Aspartate aminotransferase, cytoplasmic isozyme 1 (ASP2) in Arabidopsis thaliana [P46645]

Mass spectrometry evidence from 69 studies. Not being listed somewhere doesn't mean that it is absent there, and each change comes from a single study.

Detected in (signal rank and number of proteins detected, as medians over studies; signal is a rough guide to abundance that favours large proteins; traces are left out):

cell suspension culture [#14 of 4800 (1 study)]
cultured cells [#55 of 3500 (3 studies, 20 to 110)]
root [#370 of 4800 (7 studies, 85 to 1600)]
leaf epidermis [#340 of 3700 (1 study)]
dry seed [#310 of 2800 (1 study)]
seed [#230 of 1400 (3 studies, 220 to 320)]
seedling [#430 of 3800 (18 studies, middle half 220 to 520)]
whole plant [#540 of 4600 (5 studies, 60 to 1600)]
leaf epidermis (Arabidopsis thaliana with Fusarium graminearum) [#480 of 3600 (1 study)]
seedling (Arabidopsis thaliana with Actinacidiphila cocklensis) [#390 of 2400 (1 study)]
rosette [#460 of 3100 (4 studies, 440 to 1000)]
seedling (Arabidopsis thaliana with Actinacidiphila bryophytorum) [#400 of 2400 (1 study)]
shoot [#710 of 4100 (6 studies, 180 to 1100)]
leaf [#640 of 2300 (16 studies, middle half 530 to 780)]
mature pollen [#1400 of 3700 (1 study)]

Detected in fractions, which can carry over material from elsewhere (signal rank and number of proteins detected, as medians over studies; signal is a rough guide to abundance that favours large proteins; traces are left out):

cell suspension culture, soluble fraction [#24 of 6000 (1 study)]
hypocotyl, cytosol [#51 of 2900 (1 study)]
cultured cells, clathrin-coated vesicles [#200 of 3400 (1 study)]
cotyledon, soluble fraction [#160 of 1800 (1 study)]
leaf, membranes [#200 of 1500 (1 study)]
leaf, apoplastic fluid [#320 of 1300 (1 study)]
seed, monosomes [#730 of 6300 (1 study)]
seed, polysomes [#1200 of 5300 (1 study)]

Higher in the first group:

combined high light and chilling stress (72 h) vs control conditions, in Col-0, in rosette leaves of Arabidopsis thaliana Col-0 plants: 1.7× (n=3)
ciaf1-1 mutant vs wild type Col-0, in leaves of mature rosette of Arabidopsis thaliana: 1.5× (n=2)
iron deficiency vs control, in rosette leaves of hydroponically grown Arabidopsis thaliana Col-0 plants: 1.8× (n=4)
simultaneous copper and iron deficiency vs control, in rosette leaves of hydroponically grown Arabidopsis thaliana Col-0 plants: 2.5× (n=4)
amiNAA10 knockdown vs wild type, in leaves of Arabidopsis thaliana: 1.6× (n=3)
proUBQ10::sfGFP-MfnG (OMY-producing) vs wild type, in roots of 14-day-old Arabidopsis thaliana seedlings grown on MS Gelzan plates: 1.5× (n=3)
gun1-101 clpc1 double mutant (20 days) vs wild type (11 days), in seedlings of Arabidopsis thaliana Col-0: 2.6× (n=3)
bpg2-2 mutant vs wild type, in 3-day-old Arabidopsis thaliana seedlings: 1.5× (n=3)
bpg2 mutant with heterozygous uS10c deletion vs wild type, in 3-day-old Arabidopsis thaliana seedlings: 1.8× (n=3)
150 mM NaCl for 2 days vs untreated, in Col-0, in seedlings of Arabidopsis thaliana Col-0: 1.9× (n=3)
150 mM NaCl for 2 days vs untreated, in bes1-D, in seedlings of Arabidopsis thaliana bes1-D mutant: 2.1× (n=3)
rof1 rof2 double mutant vs wild type, both at 22 °C, in rof1 rof2 double mutant Arabidopsis thaliana seedlings vs wild-type Arabidopsis thaliana seedlings: 2.3× (n=3)
lincomycin vs untreated, in Col-0, in 6-day-old Arabidopsis thaliana Col-0 seedlings: 1.8× (n=3)
lincomycin vs untreated, in gun1-102 mutant, in 6-day-old Arabidopsis thaliana gun1-102 mutant seedlings: 1.6× (n=3)
var1-1 mutant vs wild type, under cold stress at 12 °C, in whole Arabidopsis thaliana plants: 2.8× (n=3)
proUBQ10::sfGFP-MfnG (OMY-producing) vs wild type, in shoots of 14-day-old Arabidopsis thaliana seedlings grown on MS Gelzan plates: 2× (n=3)

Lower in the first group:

72 h vs 48 h after imbibition, in seeds of Arabidopsis thaliana Col-0: 1.5× (n=3)

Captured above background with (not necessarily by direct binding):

SWP73B-YFP pull-down vs YFP-only control, in anti-GFP pull-downs from three-week-old Arabidopsis thaliana plants: 4.6× (n=6)
SWP73A-YFP pull-down vs YFP-only control, in anti-GFP pull-downs from three-week-old Arabidopsis thaliana plants: 8× (n=6)
AtMC3-GFP pull-down vs wild-type (no GFP) pull-down, both after water withdrawal for 5 days, in anti-GFP pull-downs from 3-week-old Arabidopsis thaliana plants: 15× (n=4)